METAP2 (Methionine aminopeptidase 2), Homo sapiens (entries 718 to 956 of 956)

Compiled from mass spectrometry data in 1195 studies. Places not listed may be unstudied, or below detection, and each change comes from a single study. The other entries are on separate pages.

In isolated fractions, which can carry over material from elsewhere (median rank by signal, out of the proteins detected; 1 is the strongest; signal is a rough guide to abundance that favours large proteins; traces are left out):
- fibroblasts, organelles (Homo sapiens with Murine respirovirus); rank 480 of 6700 (1 study)
- fibroblasts, organelles; rank 480 of 6700 (1 study)
- fibroblasts, cytosol; rank 460 of 6100 (1 study)
- fibroblasts, cytosol (Homo sapiens with Murine respirovirus); rank 480 of 5900 (1 study)
- trophectoderm stem cells, nanovesicles; rank 340 of 2100 (1 study)
- Huh7 cells, cytoplasm; rank 620 of 5700 (1 study)
- MDA-MB-231 cells, culture medium; rank 440 of 2700 (1 study)
- HCT116 cells, cytoplasm; rank 490 of 3000 (2 studies, 410 to 570)
- IMR-90 cells, soluble fraction; rank 980 of 7100 (1 study)
- HPDE cells, culture medium; rank 540 of 2000 (1 study)
- LS1034 cells, culture medium; rank 940 of 5700 (1 study)
- U937 cells, culture medium; rank 580 of 2100 (1 study)
- HEK293 cells, cytosol; rank 760 of 3500 (1 study)
- MOLM-14 cells, extracellular vesicles; rank 680 of 2800 (1 study)
- HCT116 cells, culture medium; rank 650 of 2400 (2 studies, 630 to 670)
- lung cancer cell lines, culture medium; rank 860 of 4100 (1 study)
- trophectoderm stem cells, extracellular vesicles; rank 650 of 2300 (1 study)
- MDA-MB-231 cells, cytosol; rank 890 of 4200 (1 study)
- K562 cells, NP-40-soluble fraction; rank 1000 of 5400 (1 study)
- MIA PaCa-2 cells, culture medium; rank 720 of 2500 (1 study)
- fibroblasts, nucleus (Homo sapiens with Murine respirovirus); rank 1200 of 6600 (1 study)
- fibroblasts, nucleus; rank 1200 of 6600 (1 study)
- PANC-1 cells, culture medium; rank 780 of 2800 (1 study)
- HEK293T cells, microsomes; rank 1100 of 5600 (1 study)
- MDA-MB-231 cells, membranes; rank 1000 of 4300 (1 study)
- pancreatic cancer cell lines, culture medium; rank 1000 of 4100 (1 study)
- HEK293F cells, cytoplasm; rank 1200 of 5700 (1 study)
- colorectal cancer cell lines, culture medium; rank 1000 of 4100 (1 study)
- MDA-MB-231 cells, nucleus; rank 1100 of 4600 (1 study)
- HEK293 cells, soluble fraction; rank 1000 of 4200 (1 study)
- HNSCC cell lines, culture medium; rank 880 of 3000 (1 study)
- NCCIT cells, membranes; rank 940 of 3400 (1 study)
- PC-3 cells, extracellular vesicles; rank 1000 of 3600 (1 study)
- HCT116 cells, nucleus; rank 1000 of 3700 (2 studies, 770 to 1300)
- rhabdomyosarcoma cells, membranes; rank 1200 of 4500 (1 study)
- BLaER1 cells, chromatin; rank 1200 of 4800 (1 study)
- cancer-associated fibroblasts, culture medium; rank 1100 of 4100 (1 study)
- Huh7 cells, nucleus; rank 1300 of 4200 (1 study)
- A549 cells, early endosomes (Homo sapiens with Influenza A virus); rank 1700 of 7400 (1 study)
- engineered vascular tissue, ECM-enriched extract (guanidine); rank 1800 of 7800 (1 study)
- A549 cells, late endosomes (Homo sapiens with Influenza A virus); rank 1800 of 7200 (1 study)
- iPSC-derived cardiac fibroblast matrix, decellularized extracellular matrix; rank 1700 of 5700 (1 study)

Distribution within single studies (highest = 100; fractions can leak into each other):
- haematopoietic and lymphoid cancer cell lines 100, kidney cancer cell lines 69, upper aerodigestive tract cancer cell lines 63, bone cancer cell lines 60, down to pleura cancer cell lines 35
- LCC2 cells 100, HCC1937 cells 88, MCF7 cells 67, HCC1954 cells 62, down to SK-BR-3 cells 35
- MDA-MB-231 cells 100, MDA-MB-468 cells 89, MDA-MB-453 cells 78, SUM185PE cells 68, down to HCC1599 cells 39
- liver sinusoidal endothelial cells 100, hepatocytes 74, hepatic stellate cells 66, Kupffer cells 15
- RKO cells 100, induced pluripotent stem cells 71, HT-29 cells 55
- embryonic stem cells 100, embryoid bodies 71, foreskin fibroblasts 48
- embryonic stem cells 100, embryoid bodies 68, foreskin fibroblasts 50
- Caki-1 cells 100, ACHN cells 85, ECRF24 cells 64, Caki-2 cells 50, down to A-498 cells 42
- PLB-985 cells 100, SIG-M5 cells 99, NB4 cells 98, KG-1 cells 94, down to SKM-1 cells 24
- A375 cells 100, SK-MEL-3 cells 68, RPMI-7951 cells 55, SH-4 cells 28, down to SK-MEL-1 cells 18
- HPB-ALL cells 100, NALL-1 cells 79, HAL-01 cells 70, NALM-6 cells 61, down to Jurkat cells 19
- HFE cells 100, NUGC cells 40, MKN cells 36
- CAL-33 cells 100, HEK293T cells 99, SK-N-AS cells 69, Jurkat cells 18
- HCT116 cells 100, RPE1 cells 62, HEK293T cells 42, U2OS cells 38
- HLE cells 100, HuH-6 cells 94, HuH-1 cells 86, Huh7 cells 83, down to SNU-387 cells 29
- A431 cells 100, SK-MEL-2 cells 93, BLM cells 87, SK-MEL-147 cells 78, down to NCI-H1975 cells 22
- PANC-1 cells 100, MIA PaCa-2 cells 77, Panc 10.05 cells 77, AsPC-1 cells 56, down to HPAC cells 41
- K562 cells 100, HEK293 cells 91, A549 cells 87, MCF7 cells 37, down to RKO cells 1
- HLE cells 100, Huh-6 cells 94, HuH-1 cells 86, Huh7 cells 83, down to SNU-387 cells 29
- NCI-H23 cells culture medium 100, NCI-H1437 cells culture medium 53, NCI-H1975 cells culture medium 23
- PANC-1 cells 100, PANC-1 and stellate cell co-culture 89, pancreatic stellate cells 9
- bone marrow reticulocytes 100, reticulocytes 19
- fractions of MDA-MB-231 cells: large extracellular vesicles 100, blebbisomes 58, motile vesicles 43, small extracellular vesicles 36

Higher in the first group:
- CR-1-31-B (10 nM, 36 h) vs DMSO — human A375 melanoma cells — 1.7-fold (n=4)
- CR-1-31-B (10 nM, 36 h) vs DMSO — BRAF-inhibitor-resistant human A375R melanoma cells selected with PLX4032 — 2.4-fold (n=4)
- EBV infection (4 days) vs uninfected — primary B cells isolated from human peripheral blood and cultured — 1.3-fold (n=3)
- bone marrow (immature) reticulocytes vs circulating reticulocytes — human bone marrow reticulocytes vs human circulating reticulocytes isolated from peripheral blood — 4.9-fold (n=4)
- 3D culture vs 2D culture — human C3A hepatocellular carcinoma cells — 1.5-fold (n=3)
- hESC-macrophage engraftment vs no macrophages, day 3 — engineered cardiac microtissues from human embryonic stem cell-derived cardiomyocytes and fibroblasts — 1.5-fold (n=7)
- 120 days of differentiation vs undifferentiated stem cells — human neocortex-derived neuroepithelial stem cell cultures — 2.7-fold (n=2)
- Barrett's esophagus vs normal esophagus — esophageal biopsies from humans — 1.8-fold (n=5)
- YRDC knockdown vs control knockdown, both in high threonine medium — human GSC456 glioblastoma stem cells — 1.4-fold (n=4)
- BRG1 knockout after 8 months vs early time point — human HCT116 colorectal cancer cells — 1.4-fold (n=2)
- MLN4924 (2 µM, 24 h) vs DMSO — human HEK293T cells — 1.6-fold (n=3)
- MG132 vs DMSO in complete medium — human HEK293T cells — 1.8-fold (n=4)
- MLN4924 vs DMSO in complete medium — human HEK293T cells — 1.7-fold (n=4)
- day 11 vs day 7 of culture — human hematopoietic stem cells cultured ex vivo — 1.7-fold (n=4)
- miR-940 overexpression vs control pre-miR transfection — human HT-1080 fibrosarcoma cells — 1.6-fold (n=4)
- 25 µM mitragynine (24 h) vs DMSO vehicle — human HT-29 colorectal adenocarcinoma cells — 2.4-fold (n=5)
- 50 µM mitragynine (24 h) vs DMSO vehicle — human HT-29 colorectal adenocarcinoma cells — 2.3-fold (n=5)
- Zika virus infection vs mock, in empty-vector control cells — human Huh7.5 hepatoma cells transduced with lentivirus — 2.1-fold (n=4)
- chronic BRAF-inhibitor resistant vs parental, both DMSO-treated — human K029A melanoma cells — 1.9-fold (n=3)
- ATP6V1E1 knockdown vs non-targeting control — lysosomes isolated by Lyso-IP from human K562 CRISPRi cells (total lysosomal extract) — 1.8-fold (n=3)
- differentiation day 3 (72 h) vs proliferating myoblasts (day -1) — immortalized human KM155C25 skeletal muscle satellite cells — 1.6-fold (n=3)
- differentiation day 4 (96 h) vs proliferating myoblasts (day -1) — immortalized human KM155C25 skeletal muscle satellite cells — 1.6-fold (n=3)
- TR-57 (150 nM, 48 h) vs DMSO vehicle — human MDA-MB-231 triple-negative breast cancer cells — 1.7-fold (n=11)
- 10 nM crenolanib plus 50 nM HPI-1 vs DMSO control — extracellular vesicles secreted by human MOLM-14 acute myeloid leukemia cells — 1.4-fold (n=3)
- extracellular ORF8 (48 h) vs mock — human monocyte-derived M1 macrophages (M-CSF differentiated, then LPS and IFN-γ for 2 days) — 1.6-fold (n=3)
- IGF1 supplementation vs none, day 3 of differentiation — primary human myotubes differentiated in culture from skeletal muscle myoblasts in serum-free medium — 1.6-fold (n=4)
- long-term zinc treatment vs untreated — human PC-3 prostate cancer cells — 2.4-fold (n=3)
- hypoxia (1% O2, 24 h) vs normoxia (20% O2, 24 h) — primary proximal tubular epithelial cells cultured from human kidney — 1.4-fold (n=3)
- JNJ-64619178 plus indisulam (96 h) vs DMSO — human PSN1 pancreatic cancer cells — 2.1-fold (n=8)
- 48 h after enzymatic dissociation vs undissociated monolayer — human induced pluripotent stem cell-derived retinal pigment epithelium monolayers — 1.4-fold (n=3)
- 10 µM TBBPA vs DMSO (8 days) — in vitro differentiated human SGBS adipocytes — 1.6-fold (n=4)
- retinoic acid (7 days) vs vehicle — human SH-SY5Y neuroblastoma cells — 1.9-fold (n=3)
- differentiated vs undifferentiated, wild type — human SH-SY5Y neuroblastoma cells — 1.5-fold (n=3)
- heterozygous USP7 knockout vs wild type, undifferentiated — human SH-SY5Y neuroblastoma cells — 1.7-fold (n=3)
- VZV infection (48 h) vs uninfected — human SK-N-BE2 neuroblastoma cells — 1.7-fold (n=12)
- VZV infection (22 h) vs uninfected — human SK-N-BE2 neuroblastoma cells — 1.9-fold (n=4)
- VZV infection (30 h) vs uninfected — human SK-N-BE2 neuroblastoma cells — 2-fold (n=4)
- 32 °C vs 37 °C in non-silencing control cells — human U-2 OS osteosarcoma cells — 2.7-fold (n=4)
- 32 °C vs 37 °C in CPSF6 knockdown cells — human U-2 OS osteosarcoma cells — 2.5-fold (n=4)
- TNF plus Smac mimetic plus IDN-6556 (7 h) vs untreated — culture supernatant of human U937 cells — 1.7-fold (n=4)
- 1 mM glyoxal (48 h) vs untreated — primary human umbilical vein endothelial cells (HUVEC) — 1.6-fold (n=4)

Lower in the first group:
- gefitinib (48 h) vs untreated, both with control siRNA — human A431 epidermoid carcinoma cells — 1.5-fold (n=3)
- gefitinib (48 h) vs untreated, both with BCL6 siRNA — human A431 epidermoid carcinoma cells — 1.5-fold (n=3)
- bleomycin (60 ug/mL, 72 h) vs DMSO control — human A549 lung adenocarcinoma cells — 1.5-fold (n=5)
- 3D culture vs 2D adherent culture, control shGFP cells — human A673 Ewing sarcoma cells — 1.3-fold (n=3)
- 20 µM E2 vs untreated — human BT474 breast cancer cells — 1.8-fold (n=4)
- BT-549 triple-negative breast cancer cells vs non-tumorigenic MCF-10A cells — human BT-549 breast cancer cells vs human MCF-10A breast epithelial cells — 5.7-fold (n=9)
- TWS119 (7 µmol/L) vs DMSO — chronically stimulated human primary CD8+ T cells expanded in culture — 2.8-fold (n=3)
- cortical organoids (IDMA medium) vs undifferentiated iPSCs — 10-week cortical organoids differentiated from human induced pluripotent stem cells vs human induced pluripotent stem cells (UCLiOO017-A-1 line) — 4.9-fold (n=3)
- cortical organoids (BrainPhys medium) vs undifferentiated iPSCs — 10-week cortical organoids differentiated from human induced pluripotent stem cells vs human induced pluripotent stem cells (UCLiOO017-A-1 line) — 5.6-fold (n=3)
- FBL knockdown vs scrambled control, 96 h — cultured human cells — 1.3-fold (n=3)
- 14 days of differentiation (PBS) vs undifferentiated — human neural stem cells differentiated in culture for 14 days vs human neural stem cells in culture — 2.4-fold (n=3)
- embryoid body differentiation vs undifferentiated stem cells — embryoid bodies differentiated from human H9 embryonic stem cells vs human H9 embryonic stem cells — 1.4-fold (n=3)
- embryoid body differentiation vs undifferentiated stem cells — embryoid bodies differentiated from human HS980 embryonic stem cells vs human HS980 embryonic stem cells — 1.5-fold (n=3)
- 5 µM FRB56 vs untreated — patient-derived GNS166 glioma stem cells cultured as adherent neural stem cell cultures — 1.6-fold (n=4)
- UVA irradiation (24 h) vs unirradiated — human HaCaT keratinocyte cell line — 1.7-fold (n=5)
- heat shock vs control — crude chromatin fraction of human HEK293 cells — 1.7-fold (n=3)
- MRPS27 knockout vs wild type — human HEK293 cells — 2.8-fold (n=4)
- MRPS31 knockout vs wild type — human HEK293 cells — 2.4-fold (n=4)
- doxycycline-induced SPG7 E409Q vs uninduced (DMSO) — human HEK cells with inducible His-tagged SPG7 — 1.5-fold (n=5)
- DMAC1 knockout vs wild type — human HEK293T cells — 1.6-fold (n=3)
- FOXRED1 knockout vs wild type — human HEK293T cells — 1.6-fold (n=3)
- NDUFA8 knockout vs wild type — human HEK293T cells — 1.8-fold (n=3)
- NDUFAF1 knockout vs wild type — human HEK293T cells — 1.8-fold (n=3); this study has 2 more such comparisons
- day 12 of hepatogenic differentiation vs day 0 undifferentiated — human induced pluripotent stem cells undergoing hepatogenic differentiation — 2.3-fold (n=4)
- day 12 of HC3X differentiation vs day 0 undifferentiated — human induced pluripotent stem cells undergoing hepatogenic differentiation — 3.3-fold (n=4)
- day 20 of HC3X differentiation vs day 0 undifferentiated — human induced pluripotent stem cells undergoing hepatogenic differentiation — 4.4-fold (n=4)
- venetoclax-azacitidine resistant subline vs parental — human HL-60 acute myeloid leukemia cells — 2-fold (n=4)
- sodium butyrate (0.5 mM, 5 days) vs undifferentiated — human HL-60 clone 15 cells — 2.1-fold (n=4)
- sodium butyrate plus IL-5 (5 days) vs undifferentiated — human HL-60 clone 15 cells — 2.4-fold (n=4)
- Torin2 (24 h) vs DMSO — human HMC3 microglial cells — 1.8-fold (n=3)
- RSL3 vs vehicle (DMSO) — human HT-1080 fibrosarcoma cells — 1.3-fold (n=3)
- ionizing radiation-induced senescence vs proliferating cells — human hTERT RPE-1 retinal pigment epithelial cells — 2.4-fold (n=4)
- MERS-CoV infection (24 h) vs mock — human Huh7 hepatoma cells — 1.4-fold (n=3)
- 10 mM FAC vs untreated — human Huh7 hepatoma cells — 1.6-fold (n=4)
- induced hepatocytes vs iPSCs, both control — induced hepatocytes differentiated from human iPSCs in culture vs human induced pluripotent stem cells — 1.7-fold (n=5)
- Ngn2-induced neurons (18 days) vs hiPSCs — human hiPSC-derived Ngn2-induced neurons vs human hiPSCs — 1.8-fold (n=2)
- day 2 vs day 0 of neuronal differentiation — H9 human embryonic stem cells differentiating into induced neurons by NGN2 induction — 1.6-fold (n=2)
- day 4 vs day 0 of neuronal differentiation — H9 human embryonic stem cells differentiating into induced neurons by NGN2 induction — 2.3-fold (n=2)
- day 6 vs day 0 of neuronal differentiation — H9 human embryonic stem cells differentiating into induced neurons by NGN2 induction — 3.1-fold (n=2)
- day 8 vs day 0 of neuronal differentiation — H9 human embryonic stem cells differentiating into induced neurons by NGN2 induction — 2.3-fold (n=2); this study has 2 more such comparisons
- 9 days of differentiation vs undifferentiated iPSCs — human iPSC-derived NGN2-induced glial-free excitatory neurons (igNeurons) differentiated from iPSCs — 3.2-fold (n=3)
- day 40 neurons vs undifferentiated iPSCs — human iPSC-derived NGN2-induced glial-free excitatory neurons (igNeurons) differentiated from iPSCs — 3.3-fold (n=3)
- day 7 of neuronal induction vs undifferentiated iPSCs — human iPSC-derived cells carrying doxycycline-inducible NGN2, cultured feeder-free — 2.4-fold (n=3)
- day 14 of neuronal induction vs undifferentiated iPSCs — human iPSC-derived cells carrying doxycycline-inducible NGN2, cultured feeder-free — 2.7-fold (n=3)
- iPSC 201B7 vs parental dermal fibroblasts — human induced pluripotent stem cells 201B7 vs human dermal fibroblasts HDF1388 in culture — 7.3-fold (n=3)
- day 60 vs day 5 of maturation, wild type — human iPSC-derived cardiomyocytes — 2.5-fold (n=3)
- day 60 vs day 5 of maturation, cTnC D65A mutant — human iPSC-derived cardiomyocytes — 1.7-fold (n=3)
- day 17 of differentiation vs day 0 — human induced pluripotent stem cells differentiated into keratinocytes in culture — 1.5-fold (n=5)
- day 3 of neuronal differentiation vs undifferentiated iPSCs — human KOLF2.1J iPSCs differentiated into neurons in culture — 2.4-fold (n=5)
- day 7 of neuronal differentiation vs undifferentiated iPSCs — human KOLF2.1J iPSCs differentiated into neurons in culture — 3.8-fold (n=5)
- day 10 of neuronal differentiation vs undifferentiated iPSCs — human KOLF2.1J iPSCs differentiated into neurons in culture — 3.3-fold (n=5)
- day 14 of neuronal differentiation vs undifferentiated iPSCs — human KOLF2.1J iPSCs differentiated into neurons in culture — 3.6-fold (n=5); this study has 2 more such comparisons
- day 5 vs day 0 of doxycycline-induced NGN3 differentiation — human NGN3-inducible iPSC-derived neurons (NGN3m line) differentiated in culture — 2.3-fold (n=3)
- day 5 vs day 3 of doxycycline-induced NGN3 differentiation — human NGN3-inducible iPSC-derived neurons (NGN3m line) differentiated in culture — 2-fold (n=3)
- day 4 of differentiation vs day 0 iPSCs — human Ff-I01 iPSCs differentiated into hepatocyte-like cells in 2D culture — 2.2-fold (n=2)
- day 7 of differentiation vs day 0 iPSCs — human Ff-I01 iPSCs differentiated into hepatocyte-like cells in 2D culture — 2.5-fold (n=3)
- day 9 of differentiation vs day 0 iPSCs — human Ff-I01 iPSCs differentiated into hepatocyte-like cells in 2D culture — 1.6-fold (n=3)
- day 11 of differentiation vs day 0 iPSCs — human Ff-I01 iPSCs differentiated into hepatocyte-like cells in 2D culture — 1.7-fold (n=3); this study has 3 more such comparisons
- PMA vs untreated, in SNORD127-inactivated cells — human K562 cells with SNORD127 gene inactivated — 2.1-fold (n=3)
- PMA vs untreated, in SNORD98-inactivated cells — human K562 cells with SNORD98 gene inactivated — 1.6-fold (n=4)
- LIN28A overexpression vs empty vector — human K562 cells stably transduced with a lentiviral vector — 1.3-fold (n=3)
- TGF-β1 (96 h) vs untreated — culture medium of human kidney PDGFRβ+ mesenchymal cells — 1.4-fold (n=3)
- LNCaP prostate cancer cells vs benign RWPE-1 cells, both in MEM — human LNCaP prostate cancer cells vs human RWPE-1 benign prostate epithelial cells — 1.8-fold (n=3)
- GC7 vs untreated — human LNCaP prostate cancer cells — 1.9-fold (n=3)
- day 15 of differentiation vs day 0, wild type — human LUHMES cells differentiated towards neurons in culture — 1.8-fold (n=3)
- M1 macrophages vs monocytes — monocyte-derived myeloid cells from healthy human blood donors vs monocytes from healthy human blood donors — 1.8-fold (n=3)
- long-term estrogen-deprived (LTED) cells in their own estrogen-free medium vs parental cells in normal medium — human MCF7 breast cancer cells — 1.6-fold (n=3)
- long-term estrogen deprivation vs parental regular medium — human MCF7 breast cancer cells — 1.6-fold (n=3)
- palbociclib (7 days) vs DMSO, in serum-containing medium — human MDA-MB-231 breast cancer cells — 2.2-fold (n=2)
- palbociclib (7 days) vs DMSO, serum-free medium for the last 24 h — human MDA-MB-231 breast cancer cells — 1.7-fold (n=3)
- doxycycline-induced CTTN knockdown vs uninduced — Mel-167 circulating melanoma tumor cell line with doxycycline-inducible CTTN shRNA — 2.9-fold (n=3)
- doxycycline-induced EWSR1-FLI1 knockdown vs untreated — human MHH-ES-1 Ewing sarcoma cells with doxycycline-inducible EWSR1-FLI1 shRNA — 1.8-fold (n=3)
- CAF-induced MDSC vs immature dendritic cells — monocyte-derived myeloid cells from healthy human blood donors — 1.8-fold (n=3)
- ALKAL2 with lorlatinib vs ALKAL2 alone, 24 h — human NB1 neuroblastoma cells — 1.3-fold (n=2)
- day 21 neural stem cells vs day 0 iPSCs — 3D neural stem cell spheroids derived from human SBAD2 iPSCs by neural induction vs human SBAD2 induced pluripotent stem cells — 4.6-fold (n=5)
- 500 nM brequinar (7 days) vs DMSO — human PaTu-8902 pancreatic cancer cells — 1.7-fold (n=3)
- 5 uM brequinar (7 days) vs DMSO — human PaTu-8902 pancreatic cancer cells — 1.9-fold (n=3)
- retinoic acid in 10% FBS for 6 days vs undifferentiated — human SH-SY5Y neuroblastoma cells — 3-fold (n=3)
- retinoic acid then retinoic acid plus TPA in 10% FBS for 6 days vs undifferentiated — human SH-SY5Y neuroblastoma cells — 2.6-fold (n=3)
- retinoic acid in 3% FBS for 6 days vs undifferentiated — human SH-SY5Y neuroblastoma cells — 2.9-fold (n=3)
- retinoic acid then retinoic acid plus TPA in 3% FBS for 6 days vs undifferentiated — human SH-SY5Y neuroblastoma cells — 2.7-fold (n=3)
- 2 days after wounding vs 1 day after wounding — full-thickness skin biopsies from leg wounds of healthy older adults — 2.4-fold (n=14)
- 7 days after wounding vs 1 day after wounding — full-thickness skin biopsies from leg wounds of healthy older adults — 1.8-fold (n=14)
- 8 days vs 0 min of differentiation — human pluripotent stem cells differentiating into cerebral organoids — 1.4-fold (n=4)
- hypoxia vs normoxia, both at pH 7.4 — human SW1222 colorectal cancer cells — 2-fold (n=3)
- oxaliplatin vs untreated, both with OGT knockdown — human SW620 colorectal cancer cells — 2-fold (n=3)
- SW620 vs SW480 cells — human SW620 colorectal adenocarcinoma cells vs human SW480 colorectal adenocarcinoma cells — 1.8-fold (n=3)
- GPX1 shRNA knockdown vs non-targeting control shRNA — human T-5H-FC#1 myxoid liposarcoma model cells transduced with lentiviral shRNA, grown as adherent monolayer cultures — 3-fold (n=3)
- 20 nm ammonium gold nanoparticles (15 µg/mL, 24 h) vs untreated — undifferentiated human THP-1 monocytic cells — 1.5-fold (n=3)
- LPS (100 ng/ml, 24 h) vs untreated — human THP-1 monocytic cells — 1.8-fold (n=3)
- LPS (100 ng/ml, 8 h) vs unstimulated — PMA-differentiated human THP-1 cells expressing dCas9-KRAB (CRISPRi) — 1.6-fold (n=6)
- PMA-differentiated M0 macrophages vs undifferentiated THP-1 monocytes — PMA-differentiated human THP-1 macrophages vs human THP-1 cells — 2.5-fold (n=3)
- temozolomide for 3 days vs untreated — human U251 glioblastoma cells under continuous temozolomide treatment — 1.5-fold (n=5)
- 39 °C vs 37 °C in non-silencing control cells — human U-2 OS osteosarcoma cells — 1.6-fold (n=4)
- prostratin vs untreated — human U937 promonocytic cells — 1.4-fold (n=3)
- DON vs untreated — human U937 promonocytic cells — 1.5-fold (n=3)
- DON plus prostratin vs untreated — human U937 promonocytic cells — 1.5-fold (n=3)
- TA shRNA knockdown vs wild type (10 days) — human WaGa Merkel cell carcinoma cells — 1.6-fold (n=3)

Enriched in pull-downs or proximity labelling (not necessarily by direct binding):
- AMP-Rlig1 pull-down vs bead control, unstressed cells — pull-downs with recombinant AMP-Rlig1 from lysates of human HEK293 Rlig1-knockout cells vs pull-downs with beads alone from lysates of human HEK293 Rlig1-knockout cells — 8.7-fold (n=3)
- SFB-FAM134B pull-down vs SFB-empty pull-down, both with non-targeting siRNA — pull-downs of SFB-tagged proteins from human HEK293T cells — 2-fold (n=3)
- NUDT5-3xFlag pull-down vs untagged control pull-down — anti-FLAG pull-downs from human HEK293T cells — 2.1-fold (n=3, technical repeats)
- NUDT5 Y74F-3xFlag pull-down vs untagged control pull-down — anti-FLAG pull-downs from human HEK293T cells — 4.7-fold (n=3, technical repeats)
- probe PP-2 vs parent compound without probe — biotin-neutravidin enrichments of photo-crosslinked, clicked proteins from human SJSA-1 osteosarcoma cells — quantified only in probe (n=4)

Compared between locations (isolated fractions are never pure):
- embryonal carcinoma cells vs foreskin fibroblasts — Homo sapiens — 1.6-fold higher (n=3)
- density fraction 4 (endo-lysosomal-enriched EVs) vs fraction 1 (plasma membrane-enriched EVs) — extracellular vesicles isolated by density gradient from postmortem brain tissue of individuals with Alzheimer's disease — 2.2-fold lower (n=8)
- density fraction 7 (mitochondria-enriched EVs) vs fraction 4 (endo-lysosomal-enriched EVs) — extracellular vesicles isolated by density gradient from postmortem brain tissue of individuals with Alzheimer's disease — 1.7-fold lower (n=8)
- density fraction 8 vs fraction 1 — extracellular vesicles isolated by density gradient from postmortem brain tissue of individuals with Alzheimer's disease — 5.8-fold lower (n=5)
- milk fat globule membrane fraction vs intact milk fat globules — washed milk fat globules from human breast milk — 3.7-fold lower (n=12)
- nucleus vs cytosol, resting cells — Homo sapiens CD4+ T cells — 2.2-fold lower (n=3)
- membrane/organelle fraction vs cytosol, resting cells — Homo sapiens CD4+ T cells — 2.3-fold lower (n=3)
- isolated cerebral vessels vs bulk cortical tissue — cortical brain tissue of healthy adult humans — 4-fold lower (n=4)
- fibroblasts vs embryonic stem cells — Homo sapiens — 1.8-fold lower (n=3)
- foreskin fibroblasts vs H9 embryonic stem cells — Homo sapiens — 2.1-fold lower (n=3)
- foreskin fibroblasts vs HS980 embryonic stem cells — Homo sapiens — 2-fold lower (n=3)
- nuclear fraction vs cytoplasmic fraction — Homo sapiens HEK293F cells — 12-fold lower (n=4)
- HepG2 cells vs PH5CH hepatocytes — Homo sapiens — 2.1-fold lower (n=3)
- MCF-7 vs HEK293 cells — Homo sapiens — 2.4-fold lower (n=3)
- ductal organoids vs exocrine tissue — Homo sapiens — 2.8-fold lower (n=2)
- RKO cells vs iPSCs — Homo sapiens — 1.4-fold higher (n=3)
- extracellular vesicles vs whole cell lysate — Homo sapiens trophectoderm stem cells — 1.6-fold lower (n=6)

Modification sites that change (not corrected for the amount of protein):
- S45 phosphorylation (P50579): CRP-XL (10 µg/ml, 5 min) vs resting — washed blood platelets from healthy adult volunteers — 5.1-fold higher (n=5)
- S45 phosphorylation (P50579): differentiated adipocytes (solvent) vs preadipocytes — differentiated human SGBS adipocytes at day 12 vs human SGBS preadipocytes — 4.2-fold higher (n=4)
- S45 phosphorylation (P50579): LB-100 (4 µM, 12 h) vs untreated — human SW-480 colorectal adenocarcinoma cells — 8.7-fold higher (n=4)
- S49 phosphorylation (P50579): vvDD-IL2 vaccinia virus infection vs mock — human PANC-1 pancreatic carcinoma cells — 1.8-fold higher (n=4)
- S63 phosphorylation (P50579): 8 days vs 0 min of differentiation — human pluripotent stem cells differentiating into cerebral organoids — 1.3-fold lower (n=4)
- S74 phosphorylation (P50579): 30 min anti-IgM stimulation vs unstimulated, both with DMSO solvent — human BL-2 Burkitt lymphoma cells — 1.7-fold lower (n=2)
- S74 phosphorylation (P50579): MRTX1257 (24 h) vs DMSO — human MIA PaCa-2 pancreatic cancer cells — 1.5-fold lower (n=4)
- S74 phosphorylation (P50579): cisplatin for 24 h vs untreated, V5 control cells — human OVCAR5 ovarian cancer cells — quantified only in V5 untreated (n=4)
- S74 phosphorylation (P50579): cisplatin for 24 h vs untreated, V5-CT45 cells — human OVCAR5 ovarian cancer cells — quantified only in CT45 untreated (n=4)
- S74 phosphorylation (P50579): vvDD-IL2 vaccinia virus infection vs mock — human PANC-1 pancreatic carcinoma cells — 1.6-fold lower (n=4)
- S74 phosphorylation (P50579): 4 days vs 0 min of differentiation — human pluripotent stem cells differentiating into cerebral organoids — 1.7-fold lower (n=4)
- S74 phosphorylation (P50579): 8 days vs 0 min of differentiation — human pluripotent stem cells differentiating into cerebral organoids — 2.7-fold lower (n=4)
- S74 phosphorylation (P50579): MRTX1257 (72 h) vs DMSO — human SW837 colorectal cancer cells — 2.2-fold lower (n=4)